DPT – Dermatopontin, Bos taurus [P19427]

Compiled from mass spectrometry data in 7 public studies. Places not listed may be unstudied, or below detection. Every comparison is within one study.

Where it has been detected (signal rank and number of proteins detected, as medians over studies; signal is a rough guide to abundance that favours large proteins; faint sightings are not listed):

- foodcrust; #160 of 230 (1 study)
- corpus luteum; #620 of 1700 (1 study)
- rumen epithelium; #910 of 3000 (1 study)
- submandibular gland; #1900 of 3100 (1 study)

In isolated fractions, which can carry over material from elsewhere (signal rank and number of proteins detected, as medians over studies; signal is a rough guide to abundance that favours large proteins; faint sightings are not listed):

- oviduct, decellularized extracellular matrix; #3 of 2500 (1 study)
- ovarian cortex, decellularized extracellular matrix; #4 of 1900 (1 study)
- endometrium, decellularized extracellular matrix; #6 of 1900 (1 study)
- ovarian medulla, decellularized extracellular matrix; #7 of 2200 (1 study)
- bone, guanidine HCl extract; #47 of 620 (1 study)
- bone, hydroxylamine extract; #53 of 410 (1 study)
- bone, hydroxylamine extract of residue; #73 of 290 (1 study)

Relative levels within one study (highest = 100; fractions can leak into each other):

- oviduct decellularized extracellular matrix 100, ovarian cortex decellularized extracellular matrix 50, ovarian medulla decellularized extracellular matrix 35, endometrium decellularized extracellular matrix 20

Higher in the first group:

- corpus luteum of German Fleckvieh dairy cows; estrous cycle day >18 vs day 13-17 (regression): 6× (n=8)

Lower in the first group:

- small extracellular vesicles isolated by ultracentrifugation from foetal bovine serum; heat inactivation after EV depletion vs no heat inactivation: 4.3× (n=3)
- small extracellular vesicles isolated by ultracentrifugation from foetal bovine serum; heat inactivation after EV depletion vs heat inactivation before EV depletion: 3.1× (n=3)

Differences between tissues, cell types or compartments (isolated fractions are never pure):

- Bos taurus decellularized extracellular matrix; endometrium vs oviduct: 3× lower (n=10)